## Bos taurus Zona pellucida sperm-binding protein 4 (ZP4) [Q9BH11]

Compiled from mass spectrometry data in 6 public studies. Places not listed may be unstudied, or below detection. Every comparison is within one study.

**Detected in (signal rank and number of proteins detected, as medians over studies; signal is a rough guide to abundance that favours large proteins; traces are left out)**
• 4-6 cell embryo	rank 2 of 1600 (1 study)
• 8-12 cell embryo	rank 2 of 1600 (1 study)
• embryo	rank 4 of 1700 (1 study)
• blastocyst	rank 5 of 2200 (2 studies)
• oocytes	rank 16 of 700 (2 studies, 3 to 29)

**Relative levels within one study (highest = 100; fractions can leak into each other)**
• ovarian cortex decellularized extracellular matrix 100

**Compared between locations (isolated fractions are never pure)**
• ovarian cortex vs ovarian medulla, in Bos taurus decellularized extracellular matrix: quantified only in cortex (n=10)